== Chsy1, Chondroitin sulfate synthase 1, Mus musculus [Q6ZQ11] ==

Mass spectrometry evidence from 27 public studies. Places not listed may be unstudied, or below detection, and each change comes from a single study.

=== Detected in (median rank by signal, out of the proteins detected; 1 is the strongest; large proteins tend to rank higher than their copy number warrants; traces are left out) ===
* cytotoxic T cells; no. 2900 of 6400 (4 studies, 780 to 4500)
* spinal cord stem cell cultures; no. 3500 of 7700 (1 study)
* fibroblasts; no. 3600 of 7900 (1 study)
* embryonic fibroblasts; no. 3700 of 8200 (5 studies, 2400 to 5200)
* B16-F10 cells; no. 3700 of 7400 (1 study)
* NSC-34 cells; no. 3500 of 6300 (1 study)
* natural killer cells; no. 3000 of 4600 (2 studies, 2900 to 3000)
* cortical astrocytes; no. 3600 of 6500 (1 study)
* cardiac outflow tract; no. 4000 of 6200 (1 study)
* tenocytes; no. 4000 of 6200 (1 study)
* mast cells; no. 4300 of 6600 (1 study)
* spinal cord macrophages; no. 4900 of 8400 (1 study)
* γδT17 cells; no. 4200 of 6100 (1 study)
* bone marrow inflammatory monocytes; no. 4400 of 6700 (1 study)
* lung fibroblasts; no. 4800 of 7100 (1 study)
* microglia; no. 5000 of 7400 (1 study)
* thoracic aorta; no. 5400 of 7900 (1 study)

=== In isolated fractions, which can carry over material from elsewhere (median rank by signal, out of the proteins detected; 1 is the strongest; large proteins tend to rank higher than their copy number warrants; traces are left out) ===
* bone marrow, membranes; no. 1600 of 8900 (1 study)
* C2C12 cells, nucleus; no. 1700 of 5800 (1 study)

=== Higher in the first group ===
* CD3/CD28 activation for 24 h vs non-stimulated, empty vector — primary CD4+ T cells from mice transduced with an empty vector — 2.7x (n=4)
* CD3/CD28 activation for 48 h vs non-stimulated, empty vector — primary CD4+ T cells from mice transduced with an empty vector — 3.8x (n=4)
* CYLD-deficient vs wild-type, day 3 of reprogramming — mouse embryonic fibroblasts and early iPSC colonies during reprogramming with Yamanaka factors — 1.9x (n=3)
* CYLD-deficient vs wild-type, day 4 of reprogramming — mouse embryonic fibroblasts and early iPSC colonies during reprogramming with Yamanaka factors — 1.7x (n=3)
* IgE, IL-4 and IL-33 vs untreated — cultured primary mouse mast cells — 1.8x (n=4)